Mus musculus Lzic, Protein LZIC

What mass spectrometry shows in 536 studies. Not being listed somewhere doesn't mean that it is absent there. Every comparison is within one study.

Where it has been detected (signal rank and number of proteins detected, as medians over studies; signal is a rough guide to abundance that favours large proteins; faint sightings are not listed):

* skin fibroblasts — #580 of 5400 (1 study)
* gonadal adipose tissue — #710 of 6400 (1 study)
* femur — #790 of 6200 (1 study)
* large intestine — #1000 of 7300 (1 study)
* hepatoma cells — #1100 of 8600 (1 study)
* pelvis — #980 of 6100 (1 study)
* lung fibroblasts — #1100 of 7100 (1 study)
* bone marrow inflammatory monocytes — #1100 of 6700 (1 study)
* full-grown oocytes — #900 of 4200 (1 study)
* round spermatids — #1100 of 6100 (2 studies, 860 to 1300)
* mini-oocytes — #1100 of 6000 (1 study)
* forearm bone — #1100 of 6400 (1 study)
* embryonic cerebral cortex — #1200 of 6200 (2 studies, 1000 to 1300)
* neuroblastoma tumor — #1400 of 8200 (2 studies, 1100 to 1700)
* spermatocytes — #1300 of 7000 (1 study)
* intestine — #1400 of 7600 (3 studies, 960 to 3000)
* mast cells — #1300 of 6600 (1 study)
* thymus — #1400 of 7800 (3 studies, 840 to 2200)
* adipose tissue — #1300 of 6500 (1 study)
* spleen T cells — #950 of 3300 (1 study)
* C2C12 myoblasts — #690 of 1700 (1 study)
* microglia — #1300 of 6100 (8 studies, middle half 920 to 1700)
* pluripotent stem cells — #1400 of 7000 (1 study)
* bone marrow — #1500 of 7600 (2 studies, 1100 to 2000)
* right atrium — #1300 of 5500 (1 study)
* marginal zone B cells — #1300 of 4900 (1 study)
* splenic marginal zone B cells — #1300 of 4900 (1 study)
* dorsal root ganglion macrophages — #780 of 1900 (1 study)
* renal proximal tubule cells — #820 of 2000 (1 study)
* left atrium — #1300 of 5500 (1 study)
* cortical neurons — #1400 of 5500 (7 studies, 580 to 2900)
* left ventricle — #1300 of 4800 (5 studies, 1100 to 1900)
* C2C12 myotubes — #1100 of 3700 (4 studies, 840 to 2300)
* peritoneal macrophages — #1600 of 6800 (1 study)
* embryo head — #1600 of 7400 (1 study)
* granulosa cells — #1100 of 3200 (1 study)
* heart — #1200 of 3800 (30 studies, middle half 890 to 1400)
* bone marrow pro/pre-B cells — #1200 of 4200 (1 study)
* right ventricle — #1300 of 4800 (4 studies, 1300 to 2200)
* jejunum — #1600 of 6700 (2 studies, 890 to 2300)
* gastrocnemius muscle — #1200 of 4100 (3 studies, 1200 to 1800)
* sciatic nerve — #1500 of 6400 (5 studies, 1400 to 2300)
* spermatogonia — #1700 of 7300 (1 study)
* cultured microglia — #1700 of 7000 (1 study)
* astrocytes — #1600 of 6800 (2 studies, 910 to 2400)
* BV-2 cells — #1600 of 6200 (3 studies, 1200 to 2900)
* spinal cord neural stem cells — #1500 of 5400 (1 study)
* lymph node T cells — #1700 of 7000 (1 study)
* spleen — #1600 of 6300 (12 studies, middle half 1300 to 2000)
* CD4+ T cells — #1700 of 6600 (8 studies, middle half 1400 to 2200)
* heart infarct border zone — #1100 of 2900 (1 study)
* inhibitory forebrain neurons — #1300 of 3800 (1 study)
* reprogrammed hepatocytes — #1300 of 3800 (1 study)
* neural progenitor cells — #1000 of 2400 (3 studies, 560 to 2200)
* splenic red pulp macrophages — #1700 of 6400 (1 study)
* cortical cultures (Mus musculus with Human alphaherpesvirus 1) — #1300 of 4100 (1 study)
* heart left ventricle — #1200 of 3500 (2 studies, 1100 to 1400)
* blood plasma — #1000 of 2400 (1 study)
* neocortex — #1500 of 5100 (1 study)
* podocytes — #1800 of 7400 (1 study)
* quadriceps muscle — #1200 of 3100 (3 studies, 760 to 1800)
* calvarial osteoblasts — #1500 of 4800 (1 study)
* CD8+ T cells — #1800 of 6700 (12 studies, middle half 1400 to 2200)
* mammary tumor cells — #1100 of 2800 (2 studies, 980 to 1300)
* pre-B cells — #1200 of 3000 (2 studies, 810 to 1600)
* blood progenitor cells — #2000 of 8300 (1 study)
* cortical cultures — #1400 of 4200 (1 study)
* epididymal white adipose tissue — #1600 of 5500 (4 studies, 1100 to 1900)
* neural stem cells — #1700 of 6000 (2 studies, 1300 to 2100)
* cortico-hippocampal neurons — #1400 of 3800 (1 study)
* activated T cells — #1100 of 2300 (1 study)
* cortical neurons (Mus musculus with West Nile virus) — #1600 of 4800 (1 study)
* Th2 cells — #1900 of 7200 (2 studies, 1600 to 2200)
* testis — #1700 of 5900 (7 studies, 270 to 2600)
* BMA3.1A7 cells — #1700 of 5500 (1 study)
* rectus femoris muscle — #1200 of 2700 (1 study)
* small intestine — #1800 of 6000 (2 studies, 590 to 3000)
* glomeruli — #2300 of 9700 (1 study)
* spinal cord stem cell cultures — #1700 of 4900 (1 study)
* skeletal muscle — #1400 of 3700 (12 studies, middle half 1100 to 1700)
* subcutaneous white adipose tissue — #1900 of 6100 (3 studies, 700 to 2100)
* cortex — #1900 of 6700 (1 study)
* ovary — #2000 of 6900 (2 studies, 1400 to 2600)
* bone marrow neutrophils — #1500 of 4000 (3 studies, 1400 to 2900)
* colonic mucus — #940 of 1500 (1 study)
* spleen B cells — #1900 of 5900 (2 studies, 1600 to 2100)
* calvaria — #1700 of 4600 (1 study)
* Hoxb8-derived macrophages — #1800 of 5100 (2 studies, 1700 to 1800)
* LLC cells — #1800 of 5500 (1 study)
* stomach — #2200 of 7700 (3 studies, 1400 to 3500)
* cerebellum — #1900 of 6000 (7 studies, 1400 to 3300)
* brown adipose tissue — #1700 of 4700 (8 studies, middle half 1500 to 2700)
* soleus muscle — #1700 of 4500 (6 studies, 760 to 2400)
* activated splenocytes — #1800 of 5000 (1 study)
* hippocampal neurons — #2100 of 7300 (2 studies, 1400 to 2900)
* muscle stem cells — #1900 of 5900 (2 studies, 1800 to 2000)
* aorta — #1600 of 4000 (4 studies, 1000 to 3000)
* cardiac outflow tract — #2000 of 6200 (1 study)
* B cells — #2000 of 6000 (3 studies, 2000 to 3500)
* colon — #2200 of 7500 (5 studies, 1700 to 4100)
* lens fiber cells — #1200 of 2300 (1 study)
* gonadal white adipocytes — #2300 of 7600 (1 study)
* hematopoietic progenitor cells — #2100 of 6600 (1 study)
* alveolar macrophages — #1700 of 4000 (1 study)
* GT1-7 cells — #1600 of 3700 (1 study)
* neural retina — #2100 of 6200 (2 studies, 1200 to 3000)
* bEnd.3 cells — #1900 of 5300 (2 studies, 1700 to 2200)
* muscle — #1600 of 3500 (2 studies, 1500 to 1700)
* lung — #2100 of 6300 (15 studies, middle half 1600 to 2700)
* hematopoietic stem cells — #1900 of 5100 (2 studies, 810 to 3100)
* pericytes — #2000 of 5000 (1 study)
* γδT17 cells — #2200 of 6100 (1 study)
* cardiomyocytes — #2100 of 5800 (2 studies, 980 to 3200)
* T cells — #2200 of 6100 (3 studies, 1600 to 2200)
* late 2-cell embryo — #2000 of 5200 (2 studies, 1600 to 2400)
* brain endothelial cells — #2000 of 4900 (4 studies, 1100 to 3300)
* brainstem — #2000 of 5000 (2 studies, 1600 to 2300)
* lens — #1600 of 3100 (2 studies, 1500 to 1600)
* bone marrow-derived dendritic cells — #1600 of 3200 (1 study)
* posterior presomitic mesoderm — #2400 of 7400 (1 study)
* somites — #2500 of 7500 (1 study)
* NIH-3T3 cells — #2000 of 4900 (5 studies, 1700 to 3300)
* thoracic aorta — #2600 of 7900 (1 study)
* cytotoxic T cells — #2300 of 6600 (5 studies, 1800 to 2500)
* intestinal organoids — #2000 of 4600 (3 studies, 1800 to 2900)
* anterior presomitic mesoderm — #2600 of 7500 (1 study)
* late 1-cell embryo — #2100 of 5200 (2 studies, 1800 to 2500)
* primary myoblasts — #2100 of 5000 (2 studies, 1400 to 2800)
* MII oocytes — #2200 of 5200 (2 studies, 1800 to 2500)
* Hepa 1-6 cells — #2300 of 6100 (2 studies, 1500 to 3200)
* paw skin — #2500 of 6900 (2 studies, 2100 to 2900)
* diaphragm — #2300 of 6100 (1 study)
* alveolar type 2 cells — #1800 of 3700 (1 study)
* brain — #2200 of 5600 (35 studies, middle half 1600 to 2800)
* small cell lung cancer cells — #2300 of 5700 (1 study)
* embryonic fibroblasts — #2300 of 5900 (22 studies, middle half 2000 to 2600)
* pancreatic epithelial cells — #2200 of 5400 (1 study)
* colon epithelial cells — #2500 of 6800 (3 studies, 2200 to 4900)
* tibialis anterior muscle — #1500 of 2500 (2 studies, 1400 to 1700)
* fetal liver HSPCs — #1900 of 3800 (1 study)
* cortical thymic epithelial cells — #1700 of 2900 (1 study)
* pancreas — #2600 of 7000 (3 studies, 1800 to 4700)
* cortical GFP-negative cells — #1900 of 3900 (2 studies, 1800 to 2100)
* B16 cells — #2300 of 5600 (1 study)
* synovial fluid cells — #1700 of 3100 (1 study)
* retina — #2100 of 4600 (6 studies, 1100 to 2900)
* iKras PDAC cells — #2200 of 5100 (1 study)
* CLU177 cells — #2000 of 4100 (1 study)
* preMegE bone marrow progenitors — #2000 of 4200 (1 study)
* macrophages — #2300 of 5500 (2 studies, 1700 to 3000)
* kidney — #2400 of 5900 (15 studies, middle half 1900 to 2900)
* MH22a cells — #2500 of 6300 (1 study)
* bone marrow-derived macrophages — #2500 of 6300 (6 studies, 2100 to 2800)
* immortalized bone marrow-derived macrophages — #2200 of 4800 (4 studies, 1700 to 3000)
* glomerulus — #2500 of 6100 (3 studies, 1600 to 2600)
* Hoxb8 progenitor cells — #2200 of 4800 (1 study)
* head — #2500 of 5800 (1 study)
* peritoneal exudate cells — #2200 of 4700 (1 study)
* naive CD4+ T cells — #1800 of 3100 (1 study)
* olfactory bulb — #2200 of 4800 (2 studies, 1300 to 3200)
* ileum — #2500 of 6100 (1 study)
* corpus callosum — #2400 of 5100 (2 studies, 1900 to 2800)
* peripheral nerve — #1800 of 2900 (1 study)
* cecum — #2200 of 4200 (1 study)
* activated B cells — #2900 of 7800 (2 studies, 1800 to 4000)
* spinal cord macrophages — #3100 of 8400 (1 study)
* distal colon — #2600 of 6000 (1 study)
* subcutaneous adipose tissue — #3200 of 8700 (1 study)
* sublingual gland — #2100 of 3900 (1 study)
* RAW264.7 cells — #2400 of 5100 (4 studies, 830 to 2700)
* 3T3-L1 adipocytes — #1900 of 3000 (1 study)
* proximal colon — #2700 of 5900 (1 study)
* MPC3 cells — #1800 of 2500 (1 study)
* muscle satellite cells — #1800 of 2700 (1 study)
* pancreatic cancer cells — #3000 of 7100 (1 study)
* Th17 cells — #2400 of 4600 (2 studies, 2000 to 2700)
* visceral adipose tissue — #2800 of 6300 (2 studies, 2600 to 3000)
* saliva — #1900 of 2700 (1 study)
* dorsal root ganglion — #3400 of 8800 (2 studies, 3300 to 3400)
* hippocampus — #2600 of 5200 (23 studies, middle half 2100 to 3400)
* forepaw — #2100 of 3500 (1 study)
* thalamus — #3400 of 8800 (1 study)
* cerebral cortex — #2900 of 6600 (9 studies, middle half 1800 to 3600)
* intestinal crypts — #2300 of 4100 (1 study)
* prefrontal cortex — #2600 of 5100 (3 studies, 2200 to 2700)
* morula — #2400 of 4300 (2 studies, 1600 to 3200)
* spinal cord — #2100 of 3500 (3 studies, 1800 to 2900)
* blood basophils — #2200 of 3700 (1 study)
* pancreatic islets — #2800 of 5900 (3 studies, 2500 to 3600)
* preCFU-E bone marrow progenitors — #2400 of 4400 (1 study)
* midbrain — #2600 of 5100 (1 study)
* embryonic stem cells — #2600 of 5000 (20 studies, middle half 2100 to 2900)
* lung neutrophils — #2400 of 4200 (1 study)
* cultured hippocampal neurons — #2500 of 4400 (1 study)
* kidney glomerulus — #3500 of 8800 (1 study)
* leukemia stem cells — #2900 of 6100 (2 studies, 1900 to 4000)
* submandibular gland — #2300 of 3900 (1 study)
* liver — #2800 of 5400 (53 studies, middle half 2300 to 3100)
* Neuro-2a cells — #3200 of 7200 (2 studies, 2900 to 3500)
* fibroblasts — #3400 of 7900 (1 study)
* AML cells — #2800 of 5600 (1 study)
* tendon — #2300 of 3600 (1 study)
* peritoneal mast cells — #2600 of 4700 (1 study)
* blastocyst — #2600 of 4400 (3 studies, 2500 to 3200)
* nucleus accumbens — #2800 of 5400 (1 study)
* cortical astrocytes — #2400 of 3900 (2 studies, 640 to 4200)
* B16-F10 cells — #3400 of 7400 (1 study)
* C2C12 cells — #3100 of 6100 (2 studies, 2200 to 4000)
* LM3 cells — #3000 of 5800 (1 study)
* glomerular endothelial cells — #2600 of 4000 (1 study)
* tenocytes — #3200 of 6200 (1 study)
* MutuDC cells — #3300 of 6400 (1 study)
* liver sinusoidal endothelial cells — #3300 of 6500 (1 study)
* preosteoclasts — #3000 of 5600 (1 study)
* forebrain — #3600 of 7600 (1 study)
* dentate gyrus granule cell layer — #2500 of 3700 (1 study)
* IMG microglial cells — #3600 of 7700 (2 studies, 3300 to 4000)
* Ba/F3 cells — #3000 of 5300 (2 studies, 3000 to 3100)
* lung adenocarcinoma cells — #3200 of 5500 (1 study)
* striatum — #3300 of 6100 (6 studies, 2600 to 3600)
* lung tumor — #3000 of 5000 (2 studies)
* AML12 cells — #2700 of 4100 (3 studies, 2500 to 2700)
* pancreatic cancer organoids — #3100 of 5100 (1 study)
* frontal cortex — #3200 of 5400 (2 studies, 2900 to 3500)
* oocytes — #3000 of 4700 (2 studies, 2300 to 3700)
* T-cell blasts — #2800 of 4100 (1 study)
* hypothalamus — #3500 of 6300 (5 studies, 900 to 4100)
* liver-recruited macrophages — #3100 of 4600 (1 study)
* bone marrow monocytes — #3000 of 4200 (1 study)
* mIMCD3 cells — #3400 of 5400 (1 study)
* kidney tubules — #3700 of 6600 (1 study)
* colon epithelium (Mus musculus with Citrobacter rodentium) — #3800 of 6300 (1 study)
* intestinal epithelial cells — #4100 of 7300 (1 study)
* gastruloids — #3400 of 5000 (1 study)
* CGR8 cells — #3900 of 6000 (1 study)
* N9 microglia — #4100 of 6300 (1 study)
* primary neurons — #5000 of 9200 (1 study)
* E0771 cells — #4100 of 6000 (1 study)
* ML-1 cells — #4600 of 7000 (1 study)
* NSC-34 cells — #4400 of 6300 (1 study)
* MIN6 cells — #5700 of 8300 (1 study)

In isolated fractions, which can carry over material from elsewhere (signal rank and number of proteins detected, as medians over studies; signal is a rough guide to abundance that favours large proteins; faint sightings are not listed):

* astrocytes, culture medium — #820 of 3400 (1 study)
* cortical neuron neurites, neurites — #960 of 4500 (1 study)
* skeletal muscle, soluble fraction — #850 of 3100 (1 study)
* mesothelial cells, cytosol — #1000 of 4200 (1 study)
* gonadal white adipocytes, culture medium — #1500 of 6900 (1 study)
* cortical neuron soma, soma — #1400 of 5800 (1 study)
* brain microvessels, microvascular fragments — #1800 of 9100 (1 study)
* bone marrow, cytoplasm — #1700 of 7300 (1 study)

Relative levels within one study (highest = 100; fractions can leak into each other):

* thymus 100, spleen 60, lung 14
* microglia 100, cultured microglia 47, BV-2 cells 41
* heart 100, skeletal muscle 54, subcutaneous white adipose tissue 45, gonadal adipose tissue 43, down to stomach 17
* sciatic nerve 100, paw skin 49, dorsal spinal cord 48, dorsal root ganglion 44
* fractions of neural stem cells: cytosol 100, whole 57, nucleus 8

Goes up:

* trametinib plus nintedanib (7 days) vs untreated [secreted proteins in concentrated culture supernatant of mouse 9091 pancreatic cancer cells]: 1.8× (n=3)
* LPS (24 h) vs untreated, wild type [bone marrow-derived macrophages from mice]: 2.2× (n=3)
* day 3 vs day 0 of reprogramming, CYLD-deficient [mouse embryonic fibroblasts and early iPSC colonies during reprogramming with Yamanaka factors]: 1.8× (n=3)
* microgravity vs artificial 1 g, both during spaceflight [femoral diaphysis of C57BL/6J mice flown on the International Space Station]: 6× (n=5)
* differentiated enterocyte-like state (Wnt inhibition with IWP-2) vs crypt-like state (Wnt stimulation with CHIR99021) [mini-gut organoids grown from mouse Lgr5+ intestinal stem cells in Matrigel]: 2.4× (n=3)
* differentiated (Wnt inhibition, IWP-2) vs crypt-like (Wnt stimulation, CHIR99021) [mini-gut organoids grown in Matrigel from mouse Lgr5+ intestinal stem cells]: 2.6× (n=3)
* liver-specific Lonp1 knockout vs wild type [liver of mice]: 1.6× (n=3)
* hepatocyte-specific Atg7 knockout vs control [cytoplasmic fraction of livers from 3-month-old C57BL/6 mice]: 2.1×
* hepatocyte Atg7 knockout with p62 S351A vs control [cytoplasmic fraction of livers from 3-month-old C57BL/6 mice]: 2.4×
* valinomycin vs vehicle [mouse NIH-3T3 fibroblasts]: quantified only in Valinomycin (n=3)

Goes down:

* low-quality vs standard-quality feeder layer, medium at 16 h [conditioned medium of lethally irradiated mouse 3T3-J2 fibroblast feeder cells]: quantified only in SQ 16 h (n=3)
* 4 weeks vs 1 week of age [brain of C57BL/6J mice]: 2× (n=9)
* ZNG1 mutant vs wild type, both with Beng50 [cultured mouse cells with mutant ZNG1 vs cultured mouse cells with wild-type ZNG1]: 1.5× (n=4)
* CYLD-deficient vs wild-type, day 3 of reprogramming [mouse embryonic fibroblasts and early iPSC colonies during reprogramming with Yamanaka factors]: 2× (n=3)
* CYLD-deficient vs wild-type, day 4 of reprogramming [mouse embryonic fibroblasts and early iPSC colonies during reprogramming with Yamanaka factors]: 1.7× (n=3)
* 48 h of epiblast-like cell induction vs untreated [mouse embryonic stem cells (E14TG2a) differentiated towards epiblast-like cells]: 1.5× (n=4)
* 72 h of epiblast-like cell induction vs untreated [mouse embryonic stem cells (E14TG2a) differentiated towards epiblast-like cells]: 1.9× (n=4)
* 72 h vs 0 h [mouse embryonic stem cell-derived gastruloids]: 1.8× (n=3)
* day 4 neutrophils vs day 0 progenitors, control cells [neutrophils differentiated from mouse Hoxb8 cells for 4 days vs mouse Hoxb8 cell-derived progenitors, before differentiation]: 1.6× (n=3)
* extracellular Kdo2-lipid A (1 ng/mL, 24 h) vs untreated [immortalized bone-marrow-derived macrophages from mice]: 1.6× (n=3)
* 30% caloric restriction vs ad libitum feeding, both with vehicle [kidney of adult male C57Bl6 mice]: 1.6× (n=5)
* valinomycin with oleic acid vs valinomycin alone [mouse NIH-3T3 fibroblasts]: quantified only in Valinomycin (n=3)
* postnatal day 5 vs day 2 [oocytes isolated from mouse ovaries]: 3.4× (n=6)
* 24 h 2D culture of primary hepatocytes vs whole liver [primary hepatocytes isolated from liver of adult male C57BL/6NTac mice and 2D-cultured vs liver of adult male C57BL/6NTac mice]: 2.9× (n=8)

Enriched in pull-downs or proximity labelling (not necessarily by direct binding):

* astrocyte TurboID pull-down vs tdTomato control pull-down, both PBS-injected [streptavidin pull-downs of biotinylated proteins from cortex of adult mice with astrocyte-specific AAV expression]: 6.8× (n=3)
* astrocyte TurboID pull-down vs tdTomato control pull-down, both LPS-injected [streptavidin pull-downs of biotinylated proteins from cortex of adult mice with astrocyte-specific AAV expression]: 11× (n=3)
* HA-IKZF1 wild-type pull-down vs control cells pull-down [anti-HA pull-downs from mouse B3 pre-B cells]: quantified only in IKZF1 wild type (n=3)
* TH-Cre;Rosa26-TurboID biotinylated-protein pull-down vs wild-type without TurboID [streptavidin pull-downs from brainstem of adult mice]: quantified only in TurboID mice (n=3)
* Advillin-Cre TurboID vs Cre-negative control, both given biotin water [streptavidin pull-downs from plantar paw skin of adult mice fed biotin water]: quantified only in TurboID peripheral terminals (n=9)

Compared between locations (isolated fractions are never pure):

* GFP-positive interneurons vs GFP-negative cells, both from sham mice [Mus musculus]: 1.7× higher (n=6)
* GFP-positive interneurons vs GFP-negative cells, both sham [Mus musculus]: 1.6× higher (n=6)
* liver vs brain [Mus musculus]: 1.4× lower (n=2)
* lung vs liver, ZT7 [Mus musculus nuclear extract]: 4.2× higher (n=3)
* nucleus vs whole cell input [mouse neural stem cells]: 6.8× lower (n=4)
* nucleus vs cytosol [mouse neural stem cells]: 12× lower (n=4)
* pDC vs cDC1 [Mus musculus]: 1.6× higher (n=4)
* pDC vs cDC2 [Mus musculus]: 1.6× higher (n=4)